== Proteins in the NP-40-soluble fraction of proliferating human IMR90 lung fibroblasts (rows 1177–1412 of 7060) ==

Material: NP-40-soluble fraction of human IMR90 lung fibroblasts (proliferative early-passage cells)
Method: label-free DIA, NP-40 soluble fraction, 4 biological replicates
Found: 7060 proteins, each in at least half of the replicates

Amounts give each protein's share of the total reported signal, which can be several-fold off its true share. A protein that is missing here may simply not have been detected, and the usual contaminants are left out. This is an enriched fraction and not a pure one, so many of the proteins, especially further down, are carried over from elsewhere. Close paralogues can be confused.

1177. STOML2 (Stomatin-like protein 2, mitochondrial)	240 ppm, known location: cell membrane and mitochondrion
1178. QPRT (Nicotinate-nucleotide pyrophosphorylase [carboxylating])	240 ppm
1179. RPS24 (Small ribosomal subunit protein eS24)	240 ppm, known location: cytoplasm and nucleus
1180. CHMP2A (Charged multivesicular body protein 2a)	240 ppm, known location: late endosome membrane and nucleus
1181. NAMPT (Nicotinamide phosphoribosyltransferase)	240 ppm, known location: nucleus and cytoplasm
1182. RPS11 (Small ribosomal subunit protein uS17)	240 ppm, known location: cytoplasm and nucleus
1183. RPA3 (Replication protein A 14 kDa subunit)	240 ppm, known location: nucleus
1184. C11orf54 (Ester hydrolase C11orf54)	240 ppm, known location: nucleus and cytoplasm
1185. DDX39B (Spliceosome RNA helicase DDX39B)	240 ppm, known location: nucleus and cytoplasm
1186. EIF2B2 (Translation initiation factor eIF2B subunit beta)	240 ppm, known location: cytoplasm and cytosol
1187. UBE2R2 (Ubiquitin-conjugating enzyme E2 R2)	240 ppm
1188. CTSZ (Cathepsin Z)	240 ppm, known location: lysosome
1189. LAMB1 (Laminin subunit beta-1)	240 ppm, known location: secreted and extracellular space
1190. MAGT1 (Dolichyl-diphosphooligosaccharide--protein glycosyltransferase subunit MAGT1)	240 ppm, known location: cell membrane and endoplasmic reticulum
1191. PRMT5 (Protein arginine N-methyltransferase 5)	240 ppm, known location: cytoplasm and nucleus
1192. SEPTIN11 (Septin-11)	240 ppm, known location: cytoplasm and cytoskeleton
1193. IQGAP1 (Ras GTPase-activating-like protein IQGAP1)	240 ppm, known location: cell membrane and nucleus
1194. ULBP3 (UL16-binding protein 3)	240 ppm, known location: cell membrane
1195. APMAP (Adipocyte plasma membrane-associated protein)	240 ppm, known location: membrane
1196. NIPSNAP3A (Protein NipSnap homolog 3A)	240 ppm, known location: cytoplasm and cytosol
1197. EIF4A3 (Eukaryotic initiation factor 4A-III)	240 ppm, known location: nucleus and cytoplasm
1198. GALNS (N-acetylgalactosamine-6-sulfatase)	240 ppm, known location: lysosome
1199. TMOD3 (Tropomodulin-3)	240 ppm, known location: cytoplasm and cytoskeleton
1200. ACTR10 (Actin-related protein 10)	240 ppm, known location: cytoplasm and cytoskeleton
1201. NDUFB5 (NADH dehydrogenase [ubiquinone] 1 beta subcomplex subunit 5, mitochondrial)	230 ppm, known location: mitochondrion
1202. EMD (Emerin)	230 ppm, known location: nucleus
1203. COMMD9 (COMM domain-containing protein 9)	230 ppm, known location: nucleus and cytoplasmic vesicle
1204. PSPC1 (Paraspeckle component 1)	230 ppm, known location: nucleus and nucleolus
1205. TGM2 (Protein-glutamine gamma-glutamyltransferase 2)	230 ppm, known location: cytoplasm and cytosol
1206. TRNT1 (CCA tRNA nucleotidyltransferase 1, mitochondrial)	230 ppm, known location: mitochondrion and cytoplasm
1207. DTD1 (D-aminoacyl-tRNA deacylase 1)	230 ppm, known location: nucleus and cytoplasm
1208. CCNL1 (Cyclin-L1)	230 ppm, known location: nucleus and nucleoplasm
1209. LAMTOR2 (Ragulator complex protein LAMTOR2)	230 ppm, known location: late endosome membrane and lysosome
1210. METAP1 (Methionine aminopeptidase 1)	230 ppm, known location: cytoplasm
1211. ICAM1 (Intercellular adhesion molecule 1)	230 ppm, known location: membrane
1212. RRAS (Ras-related protein R-Ras)	230 ppm, known location: cell membrane
1213. MCM4 (DNA replication licensing factor MCM4)	230 ppm, known location: nucleus and chromosome
1214. UBA2 (SUMO-activating enzyme subunit 2)	230 ppm, known location: cytoplasm and nucleus
1215. GGCT (Gamma-glutamylcyclotransferase)	230 ppm
1216. SCAMP2 (Secretory carrier-associated membrane protein 2)	230 ppm, known location: Golgi and recycling endosome membrane
1217. TOMM40 (Mitochondrial import receptor subunit TOM40 homolog)	230 ppm, known location: mitochondrion
1218. GPX1 (Glutathione peroxidase 1)	230 ppm, known location: cytoplasm and mitochondrion
1219. CDC34 (Ubiquitin-conjugating enzyme E2 R1)	230 ppm, known location: cytoplasm and nucleus
1220. RPS4X (Small ribosomal subunit protein eS4, X isoform)	230 ppm, known location: cytoplasm and nucleus
1221. RRBP1 (Ribosome-binding protein 1)	230 ppm, known location: endoplasmic reticulum
1222. CLINT1 (Clathrin interactor 1)	230 ppm, known location: cytoplasm and perinuclear region
1223. NIPSNAP1 (Protein NipSnap homolog 1)	230 ppm, known location: mitochondrion
1224. ADPRS (ADP-ribosylhydrolase ARH3)	230 ppm, known location: nucleus and cytoplasm
1225. IFT27 (Intraflagellar transport protein 27 homolog)	230 ppm, known location: cell projection and cilium
1226. COX5A (Cytochrome c oxidase subunit 5A, mitochondrial)	230 ppm, known location: mitochondrion
1227. TSPAN4 (Tetraspanin-4)	230 ppm, known location: cell membrane
1228. NAP1L4 (Nucleosome assembly protein 1-like 4)	230 ppm, known location: nucleus and cytoplasm
1229. C3 (Complement C3)	230 ppm, known location: secreted and cell surface
1230. PAFAH1B1 (Platelet-activating factor acetylhydrolase IB subunit beta)	230 ppm, known location: cytoplasm and cytoskeleton
1231. TMEM65 (Transmembrane protein 65)	230 ppm, known location: cell membrane and mitochondrion
1232. NDUFB3 (NADH dehydrogenase [ubiquinone] 1 beta subcomplex subunit 3)	230 ppm, known location: mitochondrion
1233. CUTA (Protein CutA)	230 ppm
1234. U2AF2 (Splicing factor U2AF 65 kDa subunit)	230 ppm, known location: nucleus
1235. ME1 (NADP-dependent malic enzyme)	230 ppm, known location: cytoplasm
1236. NDUFS2 (NADH dehydrogenase [ubiquinone] iron-sulfur protein 2, mitochondrial)	230 ppm, known location: mitochondrion
1237. LDHAL6B (L-lactate dehydrogenase A-like 6B)	230 ppm
1238. DNPH1 (5-hydroxymethyl-dUMP N-hydrolase)	230 ppm, known location: cytoplasm and nucleus
1239. FKBP1A (Peptidyl-prolyl cis-trans isomerase FKBP1A)	230 ppm, known location: cytoplasm and cytosol
1240. HMGB2 (High mobility group protein B2)	230 ppm, known location: nucleus and chromosome
1241. MGLL (Monoglyceride lipase)	230 ppm
1242. NUP54 (Nucleoporin p54)	230 ppm, known location: nucleus and nuclear pore complex
1243. DNAJC8 (DnaJ homolog subfamily C member 8)	230 ppm, known location: nucleus
1244. CRKL (Crk-like protein)	230 ppm
1245. VKORC1L1 (vitamin-K-epoxide reductase (warfarin-sensitive))	230 ppm
1246. UQCRQ (Cytochrome b-c1 complex subunit 8)	230 ppm, known location: mitochondrion
1247. NAA16 (N-alpha-acetyltransferase 16, NatA auxiliary subunit)	230 ppm
1248. POR (NADPH--cytochrome P450 reductase)	230 ppm, known location: endoplasmic reticulum
1249. GPD2 (Glycerol-3-phosphate dehydrogenase, mitochondrial)	230 ppm, known location: mitochondrion
1250. USP14 (Ubiquitin carboxyl-terminal hydrolase 14)	230 ppm, known location: cytoplasm and cell membrane
1251. EXOSC5 (Exosome complex component RRP46)	230 ppm, known location: nucleus and nucleolus
1252. GIPC2 (PDZ domain-containing protein GIPC2)	230 ppm, known location: cytoplasm
1253. MRPL13 (Large ribosomal subunit protein uL13m)	230 ppm, known location: mitochondrion
1254. EHD4 (EH domain-containing protein 4)	230 ppm, known location: early endosome membrane and recycling endosome membrane
1255. CNEP1R1 (Nuclear envelope phosphatase-regulatory subunit 1)	230 ppm, known location: nucleus and cytoplasm
1256. PFDN6 (Prefoldin subunit 6)	230 ppm
1257. CAVIN3 (Caveolae-associated protein 3)	230 ppm, known location: cytoplasm and membrane
1258. KRAS (GTPase KRas)	230 ppm, known location: cell membrane and endomembrane system
1259. PTK7 (Inactive tyrosine-protein kinase 7)	220 ppm, known location: membrane and cell junction
1260. HLA-C (HLA class I histocompatibility antigen, C alpha chain)	220 ppm, known location: cell membrane and endoplasmic reticulum
1261. ATP6V0D1 (V-type proton ATPase subunit d 1)	220 ppm, known location: membrane and lysosome
1262. HGS (Hepatocyte growth factor-regulated tyrosine kinase substrate)	220 ppm
1263. RAB34 (Ras-related protein Rab-34)	220 ppm, known location: cytoplasm and Golgi
1264. NRDC (Nardilysin)	220 ppm, known location: mitochondrion and cell projection
1265. HMGCL (Hydroxymethylglutaryl-CoA lyase, mitochondrial)	220 ppm, known location: mitochondrion and peroxisome
1266. DFFA (DNA fragmentation factor subunit alpha)	220 ppm, known location: cytoplasm
1267. COX6B1 (Cytochrome c oxidase subunit 6B1)	220 ppm, known location: mitochondrion
1268. S100A6 (Protein S100-A6)	220 ppm, known location: nucleus and cytoplasm
1269. SERINC5 (Serine incorporator 5)	220 ppm, known location: cell membrane and cytoplasm
1270. MVD (Diphosphomevalonate decarboxylase)	220 ppm, known location: cytoplasm
1271. RAB33B (Ras-related protein Rab-33B)	220 ppm, known location: Golgi and preautophagosomal structure membrane
1272. SPCS1 (Signal peptidase complex subunit 1)	220 ppm
1273. ADD1 (Alpha-adducin)	220 ppm, known location: cytoplasm and cytoskeleton
1274. CPSF6 (Cleavage and polyadenylation specificity factor subunit 6)	220 ppm, known location: nucleus and nucleoplasm
1275. TSPAN5 (Tetraspanin-5)	220 ppm, known location: cell membrane
1276. EIF4E (Eukaryotic translation initiation factor 4E)	220 ppm
1277. FAM136A (Protein FAM136A)	220 ppm
1278. GSTK1 (Glutathione S-transferase kappa 1)	220 ppm, known location: peroxisome
1279. PDCD6 (Programmed cell death protein 6)	220 ppm, known location: endoplasmic reticulum and cytoplasmic vesicle
1280. CISD2 (CDGSH iron-sulfur domain-containing protein 2)	220 ppm, known location: endoplasmic reticulum and mitochondrion
1281. CPPED1 (Serine/threonine-protein phosphatase CPPED1)	220 ppm, known location: cytoplasm
1282. TIMM13 (Mitochondrial import inner membrane translocase subunit Tim13)	220 ppm, known location: mitochondrion
1283. RCC2 (Protein RCC2)	220 ppm, known location: nucleus and nucleolus
1284. HERC4 (Probable E3 ubiquitin-protein ligase HERC4)	220 ppm, known location: cytoplasm and cytosol
1285. EMC7 (Endoplasmic reticulum membrane protein complex subunit 7)	220 ppm, known location: endoplasmic reticulum
1286. MKKS (Alternative protein MKKS)	220 ppm
1287. CLPTM1 (Putative lipid scramblase CLPTM1)	220 ppm, known location: membrane
1288. RAE1 (mRNA export factor RAE1)	220 ppm, known location: cytoplasm and nucleus
1289. FBLIM1 (Filamin-binding LIM protein 1)	220 ppm, known location: cell junction and focal adhesion
1290. ANP32A (Acidic leucine-rich nuclear phosphoprotein 32 family member A)	220 ppm, known location: nucleus and cytoplasm
1291. HNRNPR (Heterogeneous nuclear ribonucleoprotein R)	220 ppm, known location: nucleus and microsome
1292. SNRPE (Small nuclear ribonucleoprotein E)	220 ppm, known location: cytoplasm and cytosol
1293. RPS6 (Small ribosomal subunit protein eS6)	220 ppm, known location: cytoplasm and nucleus
1294. CLDN4 (Claudin-4)	220 ppm, known location: cell junction and tight junction
1295. TMEM9 (Proton-transporting V-type ATPase complex assembly regulator TMEM9)	220 ppm, known location: lysosome and late endosome membrane
1296. TK1 (Thymidine kinase, cytosolic)	220 ppm, known location: cytoplasm
1297. AIP (AH receptor-interacting protein)	220 ppm, known location: cytoplasm
1298. GAMT (Guanidinoacetate N-methyltransferase)	220 ppm
1299. CRK (Adapter molecule crk)	220 ppm, known location: cytoplasm and cell membrane
1300. PRPS1 (Ribose-phosphate pyrophosphokinase 1)	220 ppm
1301. ACTL6A (Actin-like protein 6A)	220 ppm, known location: nucleus
1302. NUDT1 (Oxidized purine nucleoside triphosphate hydrolase)	220 ppm, known location: cytoplasm and cytosol
1303. UBQLN1 (Ubiquilin-1)	220 ppm, known location: cytoplasm and nucleus
1304. COPS5 (COP9 signalosome complex subunit 5)	220 ppm, known location: cytoplasm and cytosol
1305. PREP (Prolyl endopeptidase)	220 ppm, known location: cytoplasm
1306. LOXL2 (Lysyl oxidase homolog 2)	220 ppm, known location: secreted and extracellular space
1307. A0A590UK80 (Lethal(3)malignant brain tumor-like protein 1)	220 ppm
1308. SELENOF (Selenoprotein F)	220 ppm, known location: endoplasmic reticulum
1309. PGP (Glycerol-3-phosphate phosphatase)	220 ppm
1310. MCM7 (DNA replication licensing factor MCM7)	220 ppm, known location: nucleus and chromosome
1311. ILF3 (Interleukin enhancer-binding factor 3)	220 ppm, known location: nucleus and nucleolus
1312. NME3 (Nucleoside diphosphate kinase 3)	220 ppm, known location: mitochondrion and cytoplasm
1313. TMEM167B (Protein kish-B)	220 ppm, known location: Golgi
1314. CGGBP1 (CGG triplet repeat-binding protein 1)	220 ppm, known location: nucleus
1315. MRRF (Ribosome-recycling factor, mitochondrial)	220 ppm, known location: mitochondrion
1316. RER1 (Protein RER1)	210 ppm, known location: Golgi
1317. NARS1 (Asparagine--tRNA ligase, cytoplasmic)	210 ppm, known location: cytoplasm
1318. MRPL43 (Large ribosomal subunit protein mL43)	210 ppm, known location: mitochondrion
1319. PRTFDC1 (Phosphoribosyltransferase domain-containing protein 1)	210 ppm
1320. EPHA2 (Ephrin type-A receptor 2)	210 ppm, known location: cell membrane and cell projection
1321. SLC39A11 (Zinc transporter ZIP11)	210 ppm, known location: cell membrane and nucleus
1322. MYADM (Myeloid-associated differentiation marker)	210 ppm, known location: membrane
1323. MRPL16 (Large ribosomal subunit protein uL16m)	210 ppm, known location: mitochondrion
1324. POLR2F (DNA-directed RNA polymerases I, II, and III subunit RPABC2)	210 ppm, known location: nucleus and nucleolus
1325. STARD3NL (STARD3 N-terminal-like protein)	210 ppm, known location: late endosome membrane
1326. LAMTOR3 (Ragulator complex protein LAMTOR3)	210 ppm, known location: late endosome membrane
1327. CCDC124 (Coiled-coil domain-containing protein 124)	210 ppm, known location: cytoplasm and cytoskeleton
1328. STAT2 (Signal transducer and activator of transcription 2)	210 ppm, known location: cytoplasm and nucleus
1329. CDKN2A (Cyclin-dependent kinase inhibitor 2A)	210 ppm, known location: cytoplasm and nucleus
1330. RPL10 (Ribosomal protein L10)	210 ppm
1331. GMPR2 (GMP reductase 2)	210 ppm
1332. IMPA1 (Inositol monophosphatase 1)	210 ppm, known location: cytoplasm
1333. GYG1 (Glycogenin-1)	210 ppm, known location: cytoplasm and nucleus
1334. POLR2L (DNA-directed RNA polymerases I, II, and III subunit RPABC5)	210 ppm, known location: nucleus and nucleolus
1335. RPS25 (Small ribosomal subunit protein eS25)	210 ppm, known location: cytoplasm
1336. SH3GLB2 (Endophilin-B2)	210 ppm, known location: cytoplasm
1337. CPNE1 (Copine-1)	210 ppm, known location: nucleus and cytoplasm
1338. NSF (Vesicle-fusing ATPase)	210 ppm, known location: cytoplasm
1339. PFAS (Phosphoribosylformylglycinamidine synthase)	210 ppm, known location: cytoplasm
1340. NDUFS1 (NADH-ubiquinone oxidoreductase 75 kDa subunit, mitochondrial)	210 ppm, known location: mitochondrion
1341. PAXX (Protein PAXX)	210 ppm, known location: nucleus and chromosome
1342. MT-CYB (Cytochrome b)	210 ppm, known location: mitochondrion
1343. GTF2I (General transcription factor II-I)	210 ppm
1344. PLSCR3 (Phospholipid scramblase 3)	210 ppm, known location: mitochondrion and nucleus
1345. MAP2K2 (Dual specificity mitogen-activated protein kinase kinase 2)	210 ppm, known location: cytoplasm and membrane
1346. LRRC15 (Leucine-rich repeat-containing protein 15)	210 ppm, known location: cell membrane
1347. RNASEH2C (Ribonuclease H2 subunit C)	210 ppm, known location: nucleus
1348. ACP2 (Lysosomal acid phosphatase)	210 ppm, known location: lysosome
1349. PSMG2 (Proteasome assembly chaperone 2)	210 ppm, known location: nucleus
1350. GOLGA7 (Golgin subfamily A member 7)	210 ppm, known location: Golgi
1351. UFD1 (Ubiquitin recognition factor in ER-associated degradation protein 1)	210 ppm, known location: nucleus and cytoplasm
1352. MRPL24 (Large ribosomal subunit protein uL24m)	210 ppm, known location: mitochondrion
1353. LYPLA1 (Acyl-protein thioesterase 1)	210 ppm, known location: cytoplasm and cell membrane
1354. RABIF (Guanine nucleotide exchange factor MSS4)	210 ppm
1355. RLIG1 (RNA ligase 1)	210 ppm
1356. TSC22D1 (TSC22 domain family protein 1)	210 ppm, known location: cytoplasm and nucleus
1357. RPL11 (Large ribosomal subunit protein uL5)	210 ppm, known location: nucleus and nucleolus
1358. PIN4 (Peptidyl-prolyl cis-trans isomerase NIMA-interacting 4)	210 ppm, known location: nucleus and nucleolus
1359. RAB27A (Ras-related protein Rab-27A)	210 ppm, known location: membrane and melanosome
1360. MYO1C (Unconventional myosin-Ic)	210 ppm, known location: cytoplasm and nucleus
1361. SEPHS1 (Selenide, water dikinase 1)	210 ppm, known location: cell membrane and nucleus
1362. NDUFS5 (NADH dehydrogenase [ubiquinone] iron-sulfur protein 5)	210 ppm, known location: mitochondrion
1363. ANPEP (Aminopeptidase N)	210 ppm, known location: cell membrane
1364. TMEM126A (Transmembrane protein 126A)	210 ppm, known location: mitochondrion
1365. NPTN (Neuroplastin)	210 ppm, known location: cell membrane and postsynaptic density
1366. PRNP (Major prion protein)	210 ppm, known location: cell membrane and Golgi
1367. HNRNPU (Heterogeneous nuclear ribonucleoprotein U)	210 ppm, known location: nucleus and chromosome
1368. PIGW (Glucosaminyl-phosphatidylinositol-acyltransferase PIGW)	210 ppm, known location: endoplasmic reticulum
1369. SLC38A5 (Sodium-coupled neutral amino acid transporter 5)	210 ppm, known location: cell membrane
1370. TNFRSF10D (Tumor necrosis factor receptor superfamily member 10D)	210 ppm, known location: membrane
1371. TPP2 (Tripeptidyl-peptidase 2)	210 ppm, known location: cytoplasm and nucleus
1372. NDUFA9 (NADH dehydrogenase [ubiquinone] 1 alpha subcomplex subunit 9, mitochondrial)	210 ppm, known location: mitochondrion
1373. UBL5 (Ubiquitin-like protein 5)	210 ppm, known location: cytoplasm and nucleus
1374. VARS1 (Valine--tRNA ligase)	210 ppm
1375. MBOAT7 (Membrane-bound acylglycerophosphatidylinositol O-acyltransferase MBOAT7)	210 ppm, known location: endoplasmic reticulum
1376. RACK1 (Small ribosomal subunit protein RACK1)	210 ppm, known location: cell membrane and cytoplasm
1377. PDLIM5 (PDZ and LIM domain protein 5)	210 ppm, known location: postsynaptic density and presynapse
1378. EPHX1 (Epoxide hydrolase 1)	210 ppm, known location: microsome membrane and endoplasmic reticulum
1379. CAND1 (Cullin-associated NEDD8-dissociated protein 1)	200 ppm, known location: cytoplasm and nucleus
1380. CYBC1 (Cytochrome b-245 chaperone 1)	200 ppm, known location: endoplasmic reticulum
1381. VBP1 (Prefoldin subunit 3)	200 ppm, known location: cytoplasm and nucleus
1382. MTCH1 (Mitochondrial carrier homolog 1)	200 ppm, known location: mitochondrion
1383. SHPK (Sedoheptulokinase)	200 ppm, known location: cytoplasm
1384. MTHFD2 (Bifunctional methylenetetrahydrofolate dehydrogenase/cyclohydrolase, mitochondrial)	200 ppm, known location: mitochondrion
1385. GABARAP (Gamma-aminobutyric acid receptor-associated protein)	200 ppm, known location: cytoplasmic vesicle and autophagosome membrane
1386. DCUN1D1 (DCN1-like protein 1)	200 ppm, known location: nucleus and cytoplasm
1387. ILK (Scaffold protein ILK)	200 ppm, known location: cell junction and focal adhesion
1388. CARM1 (Histone-arginine methyltransferase CARM1)	200 ppm, known location: nucleus and cytoplasm
1389. TSG101 (Tumor susceptibility gene 101 protein)	200 ppm, known location: cytoplasm and early endosome membrane
1390. SERPINB8 (Serpin B8)	200 ppm, known location: cytoplasm
1391. RPL13A (Large ribosomal subunit protein uL13)	200 ppm, known location: cytoplasm
1392. HOMER3 (Homer protein homolog 3)	200 ppm, known location: cytoplasm and postsynaptic density
1393. RANBP3 (Ran-binding protein 3)	200 ppm, known location: cytoplasm and nucleus
1394. PLPP1 (Phospholipid phosphatase 1)	200 ppm, known location: cell membrane and apical cell membrane
1395. MINPP1 (Multiple inositol polyphosphate phosphatase 1)	200 ppm, known location: endoplasmic reticulum and secreted
1396. HAT1 (Histone acetyltransferase type B catalytic subunit)	200 ppm, known location: nucleus and mitochondrion
1397. YRDC (Threonylcarbamoyl-AMP synthase)	200 ppm, known location: cytoplasm and mitochondrion
1398. RIDA (2-iminobutanoate/2-iminopropanoate deaminase)	200 ppm, known location: cytoplasm and nucleus
1399. LIN7C (Protein lin-7 homolog C)	200 ppm, known location: cell membrane and basolateral cell membrane
1400. NAA40 (N-alpha-acetyltransferase 40)	200 ppm, known location: cytoplasm and nucleus
1401. RHOC (Rho-related GTP-binding protein RhoC)	200 ppm, known location: cell membrane and cleavage furrow
1402. NAPA (Alpha-soluble NSF attachment protein)	200 ppm, known location: cell membrane
1403. NAA50 (N-alpha-acetyltransferase 50)	200 ppm, known location: cytoplasm and nucleus
1404. FDFT1 (Squalene synthase)	200 ppm, known location: endoplasmic reticulum
1405. DDAH1 (N(G),N(G)-dimethylarginine dimethylaminohydrolase 1)	200 ppm
1406. EPN1 (Epsin-1)	200 ppm, known location: cytoplasm and cell membrane
1407. DNAJA1 (DnaJ homolog subfamily A member 1)	200 ppm, known location: membrane and cytoplasm
1408. SUMO3 (Small ubiquitin-related modifier 3)	200 ppm, known location: cytoplasm and nucleus
1409. TIMP2 (Metalloproteinase inhibitor 2)	200 ppm, known location: secreted
1410. COPS7A (COP9 signalosome complex subunit 7a)	200 ppm, known location: cytoplasm and nucleus
1411. AP2B1 (AP-2 complex subunit beta)	200 ppm, known location: cell membrane and membrane
1412. NDUFV2 (NADH dehydrogenase [ubiquinone] flavoprotein 2, mitochondrial)	200 ppm, known location: mitochondrion